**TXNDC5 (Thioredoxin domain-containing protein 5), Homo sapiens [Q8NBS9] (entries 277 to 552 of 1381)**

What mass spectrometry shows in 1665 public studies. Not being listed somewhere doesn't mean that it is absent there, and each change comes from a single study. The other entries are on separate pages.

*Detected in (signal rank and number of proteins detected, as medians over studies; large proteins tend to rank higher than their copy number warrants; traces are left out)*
• OE33 cells  #330 of 4600 (2 studies, 280 to 380)
• LPS141 cells  #400 of 6600 (1 study)
• leukemic stem/progenitor cells  #430 of 7800 (1 study)
• differentiated neural progenitor cells  #380 of 5900 (1 study)
• MRC-5 cells  #290 of 3500 (3 studies, 140 to 550)
• HEK293T cells (Homo sapiens with Severe acute respiratory syndrome coronavirus 2)  #360 of 5200 (1 study)
• ES-2 cells  #340 of 4800 (1 study)
• CD34+ hematopoietic stem/progenitor cells  #410 of 7000 (1 study)
• 786-O cells  #200 of 1600 (3 studies, 170 to 220)
• KG-1a cells  #380 of 6000 (1 study)
• iPSC-derived myoblasts  #370 of 5700 (1 study)
• HBLAK cells  #240 of 2400 (1 study)
• Merkel cell carcinoma xenograft tumor (Homo sapiens with Mus musculus)  #510 of 11000 (1 study)
• 451Lu cells  #310 of 4000 (1 study)
• myotubes  #250 of 2500 (3 studies, 120 to 540)
• OCI-AML2 cells  #360 of 5200 (2 studies)
• peripheral blood leukemia cells  #370 of 5600 (3 studies, 350 to 510)
• SK-N-BE(2) cells  #400 of 6600 (2 studies, 360 to 450)
• MEG-01 cells  #430 of 7300 (2 studies, 210 to 640)
• occipital artery  #320 of 4200 (1 study)
• MDA-MB-231 cells  #320 of 4200 (39 studies, middle half 210 to 450)
• U2OS cells  #350 of 4800 (20 studies, middle half 270 to 500)
• SCC61 cells  #290 of 3300 (1 study)
• HFFF2 cells  #410 of 6700 (1 study)
• cortex-derived Silk-Ovarioids  #120 of 580 (1 study)
• MNT-1 cells  #380 of 5800 (2 studies, 210 to 550)
• Flp-In 293 cells  #440 of 7700 (1 study)
• A1847 cells  #340 of 4400 (1 study)
• thoracic aorta  #420 of 6800 (1 study)
• liver metastasis  #420 of 7000 (1 study)
• HFFF-TERT fibroblasts  #420 of 6900 (2 studies, 390 to 460)
• HFFF2 cells (Homo sapiens with Human betaherpesvirus 5)  #420 of 6800 (1 study)
• gingival crevicular fluid  #150 of 880 (1 study)
• UM-UC-3 cells  #330 of 4100 (2 studies, 250 to 420)
• lymphoblastoid cells  #310 of 3600 (2 studies, 210 to 410)
• 143B cells  #350 of 4500 (1 study)
• SNU-475 cells  #170 of 1000 (1 study)
• BJ fibroblasts  #260 of 2500 (1 study)
• HMy2.C1R cells  #460 of 7700 (1 study)
• glioma stem cells  #440 of 7000 (3 studies, 320 to 460)
• gastric cancer cell lines  #450 of 7500 (1 study)
• BT40 cells  #360 of 4600 (1 study)
• GAMG cells  #440 of 7000 (2 studies, 370 to 500)
• skin tumor  #420 of 6500 (1 study)
• DLD-1 cells  #320 of 3800 (9 studies, middle half 210 to 400)
• 293T cells  #390 of 5400 (2 studies, 310 to 460)
• HGEK-16 gingival keratinocytes  #290 of 3100 (1 study)
• iPSC-derived skeletal muscle cells  #180 of 1200 (1 study)
• acute myeloid leukemia cells  #350 of 4300 (1 study)
• liver  #360 of 4700 (21 studies, middle half 300 to 450)
• intrahepatic cholangiocarcinoma cell lines  #280 of 2700 (1 study)
• CFPAC-1 cells  #250 of 2200 (2 studies, 200 to 300)
• adipocytes  #330 of 3700 (2 studies, 300 to 360)
• SW620 cells  #380 of 5000 (6 studies, 280 to 740)
• HFFF-TERT fibroblasts (Homo sapiens with Vaccinia virus)  #450 of 6900 (2 studies, 410 to 490)
• blastocyst  #410 of 5800 (1 study)
• SW1710 cells  #270 of 2500 (1 study)
• Panc-1 cells  #400 of 5300 (9 studies, middle half 300 to 510)
• spleen  #310 of 3200 (1 study)
• teratoma  #320 of 3400 (1 study)
• Flp-In T-REx 293 cells  #500 of 8300 (1 study)
• MD55A3 cells  #480 of 7700 (1 study)
• LN-229 cells  #290 of 2900 (1 study)
• SK-OV-3 cells  #320 of 3400 (6 studies, 200 to 560)
• BT-549 cells  #430 of 5900 (4 studies, 240 to 700)
• ACHN cells  #330 of 3400 (1 study)
• osteosarcoma cells  #470 of 7100 (1 study)
• melanoma tumor  #290 of 2700 (1 study)
• jejunal mucosa  #450 of 6400 (1 study)
• exocrine pancreas parenchyma  #280 of 2500 (1 study)
• NCI-H1568 cells  #480 of 7200 (1 study)
• GSC456 glioblastoma stem cells  #470 of 7000 (1 study)
• MV4-11 cells  #450 of 6300 (6 studies, 260 to 590)
• QH cells  #340 of 3500 (1 study)
• induced pluripotent stem cells  #470 of 7000 (20 studies, middle half 390 to 650)
• SGBS preadipocytes  #290 of 2600 (1 study)
• HPDE cells  #290 of 2500 (1 study)
• NCI-H1975 cells  #420 of 5500 (2 studies, 280 to 560)
• oocytes  #250 of 1900 (1 study)
• prostate cancer cells  #380 of 4500 (4 studies, 230 to 720)
• PC-3 and PC-3M cells  #290 of 2600 (1 study)
• mobilized peripheral blood CD34+ cells  #520 of 8300 (1 study)
• RKO cells  #420 of 5200 (9 studies, middle half 290 to 490)
• carotid artery  #270 of 2200 (1 study)
• OKF6/TERT1 cells  #370 of 4100 (1 study)
• OCI-AML5 cells  #440 of 5900 (1 study)
• rectal cancer  #370 of 4000 (1 study)
• adipose-derived stem cells  #320 of 3100 (1 study)
• T24 cells  #390 of 4400 (4 studies, 130 to 690)
• AML cells  #450 of 5800 (4 studies, 380 to 870)
• MDA-MB-468 cells  #440 of 5600 (5 studies, 320 to 590)
• SW480 cells  #470 of 6500 (9 studies, middle half 450 to 520)
• RS4;11 cells  #450 of 5800 (1 study)
• cervical squamous cell carcinoma cells  #470 of 6300 (1 study)
• bone marrow leukemic blasts  #280 of 2200 (1 study)
• lymphoma cell lines  #570 of 9100 (1 study)
• lung  #330 of 3100 (11 studies, middle half 270 to 450)
• hepatocytes  #350 of 3500 (7 studies, 220 to 500)
• ERα-CALUX cells  #410 of 4700 (1 study)
• CaOV3 cells  #420 of 5000 (1 study)
• breast lobules  #180 of 900 (1 study)
• SCC13 cells  #400 of 4400 (1 study)
• HMEC-1 cells  #350 of 3300 (1 study)
• low-density neutrophils  #340 of 3200 (1 study)
• dermis  #290 of 2300 (3 studies, 220 to 1000)
• TT cells  #540 of 8100 (1 study)
• MOLM-13 cells  #420 of 4800 (4 studies, 220 to 650)
• C-28/I2 cells  #380 of 3800 (1 study)
• pleura  #450 of 5500 (1 study)
• cancer cell lines  #510 of 6900 (2 studies, 320 to 690)
• BLM cells  #530 of 7700 (1 study)
• HFFF-TERT fibroblasts (Homo sapiens with human cytomegalovirus)  #460 of 5800 (1 study)
• AC16 cells  #490 of 6500 (2 studies, 400 to 580)
• WM-266-4 cells  #300 of 2500 (1 study)
• pancreatic islets  #420 of 4700 (3 studies, 350 to 530)
• CD34+ bone marrow cells  #390 of 4100 (1 study)
• U937 cells  #450 of 5400 (6 studies, 260 to 920)
• melanoma  #530 of 7300 (3 studies, 75 to 530)
• embryonic stem cells  #520 of 7100 (6 studies, 380 to 1400)
• placenta  #250 of 1600 (3 studies, 150 to 320)
• AC16 cells (Homo sapiens with Severe acute respiratory syndrome coronavirus 2)  #410 of 4400 (1 study)
• SQ20B cells  #350 of 3200 (1 study)
• HAP1 cells  #520 of 7000 (12 studies, middle half 420 to 590)
• IMR-32 cells  #350 of 3200 (1 study)
• LN-18 cells  #300 of 2300 (1 study)
• HEK293 Flp-In cells  #570 of 8400 (1 study)
• NLF cells  #370 of 3600 (1 study)
• subcutaneous adipose tissue  #350 of 3100 (4 studies, 200 to 400)
• OE19 cells  #360 of 3200 (1 study)
• MelJuSo cells  #450 of 5000 (2 studies, 360 to 540)
• HCC1937 cells  #400 of 4100 (1 study)
• trophectoderm stem cells  #340 of 3000 (1 study)
• N/TERT keratinocytes  #430 of 4700 (1 study)
• A-498 cells  #460 of 5300 (2 studies, 370 to 550)
• proximal tubular epithelial cells  #500 of 6400 (1 study)
• A375 cells  #470 of 5600 (16 studies, middle half 390 to 600)
• KM12C cells  #520 of 6800 (1 study)
• WaGa cells (Homo sapiens with Merkel cell polyomavirus)  #410 of 4200 (1 study)
• pluripotent stem cells  #480 of 5600 (1 study)
• RPTEC/TERT1 cells  #370 of 3300 (2 studies, 360 to 370)
• hepatocyte-like cells  #360 of 3300 (1 study)
• A431 cells  #500 of 6200 (4 studies, 96 to 880)
• patient-derived tumoroids  #520 of 6600 (1 study)
• PeTa cells  #390 of 3700 (1 study)
• Calu-3 cells (Homo sapiens with Severe acute respiratory syndrome coronavirus 2)  #550 of 7400 (4 studies, 270 to 780)
• CHLA-266 cells  #340 of 2700 (1 study)
• OCI cells  #340 of 2900 (1 study)
• 22Rv1 cells  #460 of 5100 (9 studies, middle half 410 to 520)
• ovarian carcinoma  #430 of 4400 (1 study)
• skull bone marrow  #430 of 4300 (1 study)
• fibroblastic foci  #290 of 2000 (2 studies, 220 to 360)
• KYSE-270 cells  #590 of 8300 (1 study)
• HLE-B3 cells  #440 of 4600 (1 study)
• H441 cells  #570 of 7600 (3 studies, 510 to 920)
• HEK293 cells  #480 of 5300 (54 studies, middle half 360 to 580)
• low-grade serous ovarian carcinoma cell lines  #480 of 5500 (1 study)
• HEK293A cells  #430 of 4400 (1 study)
• bone marrow  #410 of 3800 (2 studies, 300 to 520)
• colon goblet cells  #540 of 6800 (1 study)
• HEL cells  #490 of 5500 (1 study)
• urothelial tumor cells  #400 of 3700 (1 study)
• Huh-7 Lunet cells  #340 of 2700 (1 study)
• gastric tumor stroma  #260 of 1500 (1 study)
• Mast97 cells  #620 of 8700 (1 study)
• OCI-AML3 cells  #440 of 4300 (3 studies, 290 to 630)
• pancreas  #400 of 3600 (6 studies, 290 to 900)
• A549-ACE2 cells (Homo sapiens with Severe acute respiratory syndrome-related coronavirus)  #500 of 5700 (1 study)
• terminal ileum  #260 of 1500 (1 study)
• SNU-C5 cells (Homo sapiens with Escherichia coli)  #640 of 9100 (1 study)
• PNT1A cells  #490 of 5300 (1 study)
• osteoblasts  #560 of 7100 (1 study)
• SNU-423 cells  #540 of 6600 (1 study)
• SK-MEL-2 cells  #540 of 6600 (1 study)
• A549-ACE2 cells (Homo sapiens with Severe acute respiratory syndrome coronavirus 2)  #510 of 5700 (3 studies, 430 to 700)
• SIG-M5 cells  #510 of 5800 (1 study)
• A549 cells  #530 of 6200 (32 studies, middle half 380 to 610)
• KM12SM cells  #550 of 6700 (1 study)
• VM-Cub-1 cells  #330 of 2400 (1 study)
• SH-SY5Y cells  #570 of 7100 (16 studies, middle half 480 to 670)
• ovary  #410 of 3600 (2 studies, 240 to 570)
• fibroblasts (Homo sapiens with Human betaherpesvirus 5)  #570 of 6900 (1 study)
• neural stem cells  #630 of 8400 (2 studies, 620 to 640)
• MCF7 cells  #440 of 4100 (38 studies, middle half 350 to 580)
• A549-ACE2 cells  #520 of 5700 (3 studies, 420 to 730)
• ovarian clear cell carcinoma cells  #540 of 6100 (1 study)
• T47D cells  #450 of 4300 (8 studies, middle half 350 to 590)
• chronic lymphocytic leukemia cells  #430 of 3800 (3 studies, 350 to 560)
• HCC38 cells  #220 of 960 (1 study)
• UMRC-2 cells  #340 of 2400 (1 study)
• pancreatic tumor stroma  #310 of 1900 (1 study)
• hepatic progenitor cells  #410 of 3400 (1 study)
• A549 cells (Homo sapiens with Influenza A virus)  #590 of 7100 (4 studies, 420 to 920)
• SU.86.86 cells  #630 of 7900 (1 study)
• craniopharyngioma  #420 of 3600 (1 study)
• SNU-C5 cells  #630 of 8000 (1 study)
• breast  #340 of 2300 (6 studies, 210 to 580)
• bone marrow stromal stem cells  #430 of 3700 (1 study)
• H460 cells  #490 of 4800 (2 studies, 81 to 900)
• brainstem organoids  #390 of 3000 (1 study)
• jejunal enteroids  #580 of 6700 (1 study)
• retinal pigment epithelium  #600 of 7100 (1 study)
• A375R cells  #540 of 5600 (1 study)
• intestinal organoid monolayers (Homo sapiens with microbial community)  #570 of 6300 (1 study)
• Huh7 cells (Homo sapiens with Zika virus)  #300 of 1800 (1 study)
• gingiva  #270 of 1400 (1 study)
• HCT116 cells  #500 of 4900 (33 studies, middle half 340 to 630)
• LM3 cells  #520 of 5300 (1 study)
• aortic valve  #440 of 3800 (1 study)
• liver spheroids  #440 of 3700 (2 studies, 430 to 450)
• bile duct  #380 of 2800 (2 studies, 330 to 430)
• SK-HEP-1 cells  #440 of 3600 (1 study)
• stem cell-derived islets  #500 of 4700 (1 study)
• iPSC-derived cardiac cells  #600 of 6800 (1 study)
• K562 cells  #560 of 5900 (24 studies, middle half 460 to 760)
• AsPC-1 cells  #460 of 4000 (3 studies, 410 to 810)
• 1BR3-hTERT cells  #630 of 7400 (1 study)
• MCF10A cells  #490 of 4500 (10 studies, middle half 410 to 530)
• BT-474 cells  #560 of 5800 (4 studies, 230 to 940)
• PSN1 cells  #690 of 8900 (1 study)
• iris  #390 of 2800 (1 study)
• urothelial tumoroids  #460 of 3800 (1 study)
• myospheres  #370 of 2500 (1 study)
• HEK293T cells  #510 of 4700 (48 studies, middle half 400 to 610)
• pancreatic cancer cell lines  #440 of 3500 (1 study)
• lung alveoli  #310 of 1700 (1 study)
• hCMEC/D3 cells  #560 of 5500 (2 studies, 460 to 650)
• liver microtissues  #280 of 1300 (1 study)
• SK-N-BE(2) cells (Homo sapiens with Human alphaherpesvirus 3)  #570 of 5600 (1 study)
• COR-L24 cells  #710 of 8500 (1 study)
• skin organoid epidermis  #650 of 7100 (1 study)
• glioblastoma  #460 of 3400 (8 studies, middle half 300 to 830)
• MKN cells  #370 of 2200 (1 study)
• KCNR cells  #730 of 8700 (1 study)
• intracellular in epithelial cells (Pseudomonas aeruginosa with Homo sapiens)  #510 of 4200 (1 study)
• NCI-H23 cells  #580 of 5400 (2 studies, 160 to 1000)
• neural stem cell spheroids  #410 of 2600 (1 study)
• iPSC-derived cardiomyocytes  #540 of 4600 (8 studies, middle half 450 to 680)
• HL-60 cells  #540 of 4600 (6 studies, 160 to 2300)
• medulloblastoma tumor  #720 of 8300 (1 study)
• bronchial epithelial cells (Homo sapiens with Severe acute respiratory syndrome coronavirus 2)  #580 of 5400 (1 study)
• A431/CCKBR cells  #470 of 3500 (1 study)
• 2102Ep cells  #450 of 3200 (1 study)
• breast tumor  #460 of 3200 (9 studies, middle half 300 to 530)
• A549 cells (Homo sapiens with Simian adenovirus Y25 with Severe acute respiratory syndrome coronavirus 2)  #640 of 6400 (1 study)
• OVSAHO cells  #570 of 5000 (1 study)
• appendix  #360 of 2000 (1 study)
• limbal epithelial stem cells  #520 of 4100 (1 study)
• HCT-15 cells  #620 of 5900 (2 studies, 410 to 840)
• colon organoids  #470 of 3300 (3 studies, 350 to 480)
• coronary artery  #240 of 880 (1 study)
• prostate  #410 of 2500 (4 studies, 310 to 860)
• carotid atherosclerotic plaque  #450 of 3000 (2 studies, 370 to 530)
• MAST109 cells  #760 of 8700 (1 study)
• organotypic epidermis  #670 of 6700 (1 study)
• medulloblastoma  #720 of 7700 (2 studies, 690 to 750)
• PL45 cells  #410 of 2500 (1 study)
• H9 embryonic stem cells  #560 of 4600 (1 study)
• visceral adipose tissue  #390 of 2300 (3 studies, 370 to 610)
• neural progenitor cells  #520 of 4000 (6 studies, 190 to 630)
• H4 neuroglioma cells  #490 of 3500 (1 study)
• thyroid gland  #520 of 4000 (3 studies, 240 to 710)
• esophagus  #440 of 2800 (6 studies, 160 to 720)
• Caco-2 cells (Homo sapiens with Severe acute respiratory syndrome coronavirus 2)  #600 of 5100 (4 studies, 430 to 700)
• amniotic fluid cells  #350 of 1800 (3 studies, 290 to 380)
• Hs 766T cells  #410 of 2400 (2 studies, 380 to 440)
• NCI-H1650 cells  #490 of 3300 (1 study)
• abdominal aorta  #210 of 600 (1 study)
• LUHMES cells  #580 of 4700 (2 studies, 570 to 590)
• NT2-D1 cells  #590 of 4800 (1 study)
• fibroblasts (Homo sapiens with Murine respirovirus)  #730 of 7300 (1 study)
• intestine  #420 of 2400 (2 studies, 300 to 540)
• mature monocyte-derived dendritic cells (Homo sapiens with human herpesvirus 1)  #520 of 3800 (1 study)
• Huh1 cells  #660 of 5900 (2 studies, 390 to 920)
• peripheral blood AML blasts  #640 of 5500 (1 study)
• NALM-6 cells  #780 of 8100 (1 study)
• SCC-25 cells  #490 of 3300 (1 study)